## Semaphorin-3A (SEMA3A), Homo sapiens

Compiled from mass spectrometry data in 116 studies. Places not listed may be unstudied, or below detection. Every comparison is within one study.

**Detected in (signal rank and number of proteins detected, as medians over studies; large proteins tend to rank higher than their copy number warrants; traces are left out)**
* outer annulus fibrosus | no. 480 of 1500 (1 study)
* inner annulus fibrosus | no. 430 of 970 (1 study)
* aqueous humor | no. 390 of 740 (6 studies, 230 to 510)
* NP/inner annulus fibrosus | no. 540 of 990 (1 study)
* intervertebral disc | no. 800 of 1400 (1 study)
* iPSC-derived astrocytes | no. 2000 of 6900 (3 studies, 1500 to 2400)
* OE33 cells | no. 2100 of 4600 (2 studies, 1600 to 2500)
* SW620 cells | no. 2900 of 7200 (1 study)
* MIA PaCa-2 cells | no. 3000 of 6500 (6 studies, 1700 to 4400)
* cortical organoids | no. 2900 of 6100 (1 study)
* iPSC-derived astrocytes (Homo sapiens with JC polyomavirus) | no. 3300 of 7600 (1 study)
* diffuse intrinsic pontine glioma cells | no. 2500 of 4100 (1 study)
* iPSC-derived midbrain progenitor cells | no. 3300 of 6700 (1 study)
* retinal pigment epithelium | no. 3400 of 7100 (1 study)
* mesenchymal stem cells | no. 3300 of 6800 (1 study)
* IMR-90 cells | no. 3800 of 7500 (1 study)
* foreskin fibroblasts | no. 4300 of 9000 (1 study)
* cardiac organoids | no. 3300 of 5100 (2 studies, 2300 to 4400)
* COR-L24 cells | no. 4300 of 8500 (1 study)
* SCaBER cells | no. 3500 of 5400 (1 study)
* Ewing sarcoma cells | no. 4100 of 7300 (1 study)
* granulosa cells | no. 3600 of 5700 (1 study)
* cultured adipocytes | no. 3700 of 6000 (1 study)
* embryonic stem cells | no. 4600 of 9000 (1 study)
* induced pluripotent stem cells | no. 4400 of 8000 (3 studies, 3800 to 5100)
* TIG-3 cells | no. 4000 of 6700 (1 study)
* H4 cells | no. 3600 of 5100 (1 study)
* U251 cells | no. 3800 of 5400 (1 study)
* embryoid bodies | no. 4900 of 9000 (1 study)
* HaCaT cells | no. 4000 of 5800 (1 study)
* SU.86.86 cells | no. 4800 of 7900 (1 study)
* HaCaT cells (Homo sapiens with Human alphaherpesvirus 1) | no. 4400 of 6600 (1 study)
* LM2 cells | no. 4700 of 7400 (1 study)
* H441 cells | no. 4900 of 7700 (2 studies, 4500 to 5300)
* HT-29 cells | no. 4700 of 6800 (1 study)
* Mast97 cells | no. 5300 of 8700 (1 study)
* SW480 cells | no. 5100 of 7900 (1 study)
* EBC-1 cells | no. 4900 of 7100 (1 study)
* PC-3 cells | no. 5400 of 8300 (2 studies, 5000 to 5700)
* NCI-H2030 cells | no. 5300 of 7900 (1 study)
* D283 Med cells | no. 5800 of 9600 (1 study)
* HCT116 cells | no. 5500 of 8300 (1 study)
* A549 cells | no. 5400 of 8200 (1 study)
* liver endothelial cells | no. 5600 of 8400 (1 study)
* MAST109 cells | no. 6000 of 8700 (1 study)
* 1321N1 cells | no. 7500 of 11000 (1 study)

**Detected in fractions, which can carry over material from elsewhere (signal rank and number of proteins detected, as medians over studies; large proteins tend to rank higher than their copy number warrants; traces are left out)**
* LS1034 cells, culture medium | no. 120 of 5700 (1 study)
* MIA PaCa-2 cells, culture medium | no. 87 of 2500 (3 studies, 48 to 88)
* UM-UC-3 cells, extracellular matrix | no. 47 of 650 (1 study)
* iPSC-derived astrocytes, culture medium | no. 120 of 3100 (1 study)
* H522 cells, culture medium | no. 86 of 1300 (1 study)
* COLO 205 cells, culture medium | no. 140 of 2200 (1 study)
* RKO cells, culture medium | no. 140 of 2200 (1 study)
* HaCaT cells, culture medium | no. 130 of 1100 (1 study)
* HCT116 cells, culture medium | no. 210 of 2400 (2 studies, 130 to 280)
* SW480 cells, culture medium | no. 320 of 5100 (1 study)
* colorectal cancer cell lines, culture medium | no. 310 of 4100 (1 study)
* pancreatic cancer cell lines, culture medium | no. 270 of 2900 (2 studies, 210 to 320)
* hTERT-RPE1 cells, culture medium | no. 120 of 540 (1 study)
* H3255 cells, culture medium | no. 150 of 840 (1 study)
* Man-13 embryonic stem cells, culture medium | no. 260 of 2300 (1 study)
* H1703 cells, culture medium | no. 180 of 1100 (1 study)
* LN-18 cells, culture medium | no. 130 of 510 (1 study)
* lung cancer cell lines, culture medium | no. 390 of 4100 (1 study)
* AsPC-1 cells, culture medium | no. 230 of 1300 (1 study)
* colorectal cancer organoids, culture medium | no. 400 of 3700 (1 study)
* iPSC-derived cardiomyocytes, culture medium | no. 260 of 1500 (1 study)
* HEK293 cells, culture medium | no. 240 of 1300 (1 study)
* T24 cells, extracellular matrix | no. 210 of 880 (1 study)
* induced pluripotent stem cells, culture medium | no. 320 of 1600 (1 study)
* SUIT-2 cells, culture medium | no. 410 of 1900 (1 study)
* HT-29 cells, culture medium | no. 520 of 2200 (1 study)
* MDA-MB-231 cells, culture medium | no. 640 of 2800 (2 studies, 600 to 680)
* LoVo cells, culture medium | no. 600 of 2100 (1 study)
* COLO 205 cells, extracellular vesicles | no. 620 of 2100 (1 study)
* BxPC-3 cells, culture medium | no. 760 of 2600 (1 study)
* iPSC-derived cardiac fibroblast matrix, decellularized extracellular matrix | no. 1200 of 5700 (1 study)
* HBEC34-KT cells, culture medium | no. 1300 of 5000 (1 study)
* fibroblasts, organelles (Homo sapiens with Murine respirovirus) | no. 1600 of 6700 (1 study)

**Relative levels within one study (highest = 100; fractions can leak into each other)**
* central nervous system cancer cell lines 100, thyroid cancer cells 53, pancreas cancer cell lines 50, soft tissue cancer cell lines 40, down to endometrium cancer cell lines 9
* SUM149PT cells 100, MDA-MB-157 cells 93, HCC1419 cells 46, HCC1143 cells 33, down to CAL-51 cells 29
* SEM cells 100, 697 cells 65, CCRF-CEM cells 35, MOLT-3 cells 33, down to A3 cells 10
* MIA PaCa-2 cells 100, HPAC cells 28, SW1990 cells 16, Panc 10.05 cells 4

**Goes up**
* human A673 Ewing sarcoma cells with doxycycline-inducible EWSR1-FLI1 shRNA | doxycycline-induced EWSR1-FLI1 knockdown vs untreated | 4.2x (n=3)
* human ASC/TERT1 adipose-derived mesenchymal stem cells carrying an empty vector | osteogenic induction for 14 days vs growth medium (day 0), mock control cells | 1.6x (n=3)
* human ASC/TERT1 adipose-derived mesenchymal stem cells carrying a control shRNA vector | osteogenic induction for 14 days vs growth medium (day 0), control shRNA cells | 2.4x (n=3)
* concentrated conditioned medium of human bone marrow-derived multipotent stromal cells cultured in serum-free medium | CHIR99021 vs untreated | 2.5x (n=4)
* concentrated conditioned medium of human bone marrow-derived multipotent stromal cells cultured in serum-free medium | CHIR99021 plus IFN-gamma vs untreated | 2.2x (n=4)
* primary normal human bronchial epithelial cells (NHBE) grown in culture | SARS-CoV infection vs mock, both vehicle-treated | 2x (n=6)
* primary normal human bronchial epithelial cells (NHBE) grown in culture | SARS-CoV-2 infection vs mock, both vehicle-treated | 2.3x (n=6)
* human Calu-3 lung adenocarcinoma cells | alpha variant SARS-CoV-2 (3 days) vs not infected | 1.4x (n=3)
* human CHLA-10 Ewing sarcoma cells with doxycycline-inducible EWSR1-FLI1 shRNA | doxycycline-induced EWSR1-FLI1 knockdown vs untreated | 1.8x (n=3)
* newly synthesized secreted proteins in culture medium of patient-derived colon organoids | microsatellite stable colorectal cancer vs healthy colon | 6.2x (n=3)
* 10-week cortical organoids differentiated from human induced pluripotent stem cells vs human induced pluripotent stem cells (UCLiOO017-A-1 line) | cortical organoids (IDMA medium) vs undifferentiated iPSCs | 2.1x (n=3)
* cultured human cells | FBL knockdown vs scrambled control, 96 h | 1.8x (n=3)
* conditioned medium of patient-derived human glioblastoma cell lines MGG4, MGG6 and MGG8 | differentiated glioma cells vs glioma stem-like cells | 12x (n=3)
* culture medium of human HaCaT keratinocytes | V8 protease (24 h) vs vehicle control | 1.7x (n=5)
* human HCT116 cells with auxin-inducible degron-tagged UPF1 | auxin-induced UPF1 depletion (12 h) vs DMSO | 1.5x (n=3)
* human Hep3B hepatoma cells with endogenous PNPLA3 (HiBiT-tagged) | PNPLA3-I148M vs wild-type PNPLA3 | 1.4x (n=8)
* human iPSC-derived cells carrying doxycycline-inducible NGN2, cultured feeder-free | day 14 of neuronal induction vs undifferentiated iPSCs | 1.6x (n=3)
* human induced pluripotent stem cells differentiated into keratinocytes in culture | day 17 of differentiation vs day 0 | 2.7x (n=5)
* human JMSU1 bladder cancer cells | erdafitinib-resistant vs parental | 2.7x (n=3)
* human Jurkat T cells | activation for 18 h vs unstimulated | 1.8x (n=3)
* human K029A melanoma cells | pitavastatin (24 h) vs DMSO, in BRAF-inhibitor resistant cells | 1.7x (n=3)
* human K029A melanoma cells | chronic BRAF-inhibitor resistant vs parental, both DMSO-treated | 11x (n=3)
* human MiaPaCa-2 pancreatic cancer cells | WEHI-092 (10 µM, 24 h) vs DMSO | 1.7x (n=5)
* human NB1 neuroblastoma cells | ALKAL2 (24 h) vs untreated | 2x (n=2)
* human NCI-H2030 lung cancer cells | CDS2 knockout vs control sgRNA | 1.6x (n=4)
* human PC3 cells | compound T (48 h) vs DMSO | 3.3x (n=3)
* human RD-ES Ewing sarcoma cells with doxycycline-inducible EWSR1-FLI1 shRNA | doxycycline-induced EWSR1-FLI1 knockdown vs untreated | 3.5x (n=3)
* human ReNcell neural stem cells differentiated into neurons | day 18 vs day 0 of neuronal induction, 2D culture | 1.9x (n=2)
* human ReNcell neural stem cells differentiated into neurons | day 3 vs day 0 of neuronal induction, 3D culture | 2.4x (n=2)
* human ReNcell neural stem cells differentiated into neurons | day 8 vs day 0 of neuronal induction, 3D culture | 3.7x (n=2)
* human ReNcell neural stem cells differentiated into neurons | day 18 vs day 0 of neuronal induction, 3D culture | 6.1x (n=2)
* human SH-SY5Y neuroblastoma cells | differentiation for 10 days vs undifferentiated, wild type | 2.9x (n=3)
* intact dorsal forebrain-enriched telencephalic organoids grown from human H9 embryonic stem cells | day 90 vs day 60 | 1.8x (n=3)
* secreted proteins in culture medium of human WI-26 fibroblasts | GRASP55 knockout vs wild type | 1.9x (n=4)

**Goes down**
* human 1BR3-hTERT immortalized fibroblasts | 6 Gy irradiation (48 h) vs untreated, in PBRM1 knockout cells | 1.7x (n=2)
* human A549 cells | influenza A virus infection (18 h) vs mock | 1.7x (n=3)
* high-abundance-protein-depleted serum from adult humans | COVID-19 patients vs healthy controls | 1.4x (n=7)
* primary normal human bronchial epithelial cells (NHBE) grown in culture | DZNep vs vehicle, SARS-CoV-2 infected | 1.5x (n=6)
* conditioned medium of human DiFi colorectal cancer cells | 3D bioreactor vs 2D plate culture, exomeres | 24x (n=3)
* conditioned medium of human DiFi colorectal cancer cells | 3D bioreactor vs 2D plate culture, supermeres | 14x (n=3)
* culture medium of human HaCaT keratinocytes | IL-1β vs vehicle control | 2.1x (n=5)
* human HCT116 colorectal cancer cells | BRG1 knockout after 8 months vs early time point | 1.4x (n=2)
* human HEK293 wild-type cells | hypoxia (1% O2, 1 week) vs normoxia (21% O2) | quantified only in Normoxia (n=3)
* proliferative early-passage human IMR90 lung fibroblasts | DMAG-17 (3 days) vs untreated | 2.2x (n=3)
* human IMR90 lung fibroblasts | replicative senescence vs proliferative cells | 1.5x (n=4)
* human iPSC-derived cells carrying doxycycline-inducible NGN2, cultured feeder-free | day 7 of neuronal induction vs undifferentiated iPSCs | quantified only in iPSC (n=3)
* human induced pluripotent stem cells 201B7 vs human dermal fibroblasts HDF1388 in culture | iPSC 201B7 vs parental dermal fibroblasts | 1.9x (n=3)
* human induced pluripotent stem cells differentiated into keratinocytes in culture | passage 0 vs day 17 of differentiation | 2.9x (n=5)
* human KOLF2.1J iPSCs differentiated into neurons in culture | day 3 of neuronal differentiation vs undifferentiated iPSCs | 3.4x (n=5)
* human KOLF2.1J iPSCs differentiated into neurons in culture | day 7 of neuronal differentiation vs undifferentiated iPSCs | 3.5x (n=5)
* human KOLF2.1J iPSCs differentiated into neurons in culture | day 10 of neuronal differentiation vs undifferentiated iPSCs | 2.9x (n=5)
* human KOLF2.1J iPSCs differentiated into neurons in culture | day 14 of neuronal differentiation vs undifferentiated iPSCs | 4.1x (n=5); this study has 2 more such comparisons
* human K029A melanoma cells | pitavastatin plus GGPP vs pitavastatin alone, in BRAF-inhibitor resistant cells | 1.3x (n=3)
* human KGN granulosa tumor cells | PUM2 siRNA vs non-targeting siRNA | 1.8x (n=3)
* culture medium of human kidney PDGFRβ+ mesenchymal cells | TGF-β1 (48 h) vs untreated | 1.5x (n=3)
* culture medium of human kidney PDGFRβ+ mesenchymal cells | TGF-β1 (96 h) vs untreated | 1.7x (n=3)
* conditioned culture medium of human Man-13 embryonic stem cells | E6 medium (no FGF2 or TGFβ, 48 h) vs E8 medium | 2.9x (n=4)
* serum-free culture medium of human MDA-MB-231 breast cancer cells | palbociclib (7 days) vs DMSO | 2.4x (n=3)
* human NB1 neuroblastoma cells | ALKAL2 with lorlatinib vs ALKAL2 alone, 24 h | 2x (n=2)
* human OE33 oesophageal adenocarcinoma cells | radioresistant OE33R vs parental radiosensitive OE33P | 6.4x (n=4)
* human PaTu-8902 pancreatic cancer cells | 5 uM brequinar (24 h) vs DMSO | 1.6x (n=3)
* human PaTu-8902 pancreatic cancer cells | 5 uM brequinar (7 days) vs DMSO | 1.6x (n=3)
* human induced pluripotent stem cell-derived retinal pigment epithelium monolayers | 12 h after enzymatic dissociation vs undissociated monolayer | 2.4x (n=3)
* human induced pluripotent stem cell-derived retinal pigment epithelium monolayers | 48 h after enzymatic dissociation vs undissociated monolayer | 1.9x (n=3)
* human SEM B-cell acute lymphoblastic leukemia cells carrying an auxin-inducible degron on CTCF | CTCF degradation by IAA (12 h) vs untreated | 1.6x (n=3)
* human SEM B-cell acute lymphoblastic leukemia cells carrying an auxin-inducible degron on CTCF | CTCF degradation by IAA (24 h) vs untreated | 1.6x (n=3)
* human SW620 colorectal adenocarcinoma cells vs human SW480 colorectal adenocarcinoma cells | SW620 vs SW480 cells | 1.7x (n=3)
* human U251 glioblastoma cells | 10 µM L41 (72 h) vs untreated | 1.7x (n=3)
* human WI-38 fibroblast cells | aging vs control | 3.2x

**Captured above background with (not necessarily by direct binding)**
* human cerebrospinal fluid peptides in the flow-through of mixed-mode anion exchange glycopeptide enrichment | nanoparticle set B enrichment vs no nanoparticles | 11x (n=2)

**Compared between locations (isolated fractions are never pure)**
* Homo sapiens A549 cells | late vs early endosomes, infected without amphotericin B | 3x lower (n=3)
* conditioned medium of human DiFi colorectal cancer cells | exomeres vs extracellular vesicle pellet, 2D culture | 3x higher (n=3)
* conditioned medium of human DiFi colorectal cancer cells | supermeres vs extracellular vesicle pellet, 2D culture | 4x higher (n=3)

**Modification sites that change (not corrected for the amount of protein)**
* S160 phosphorylation (Q14563): human Jurkat T cells | activation for 6 h vs unstimulated | 2.5x lower (n=3)
* S160 phosphorylation (Q14563): human Jurkat T cells | activation for 18 h vs unstimulated | 2x lower (n=3)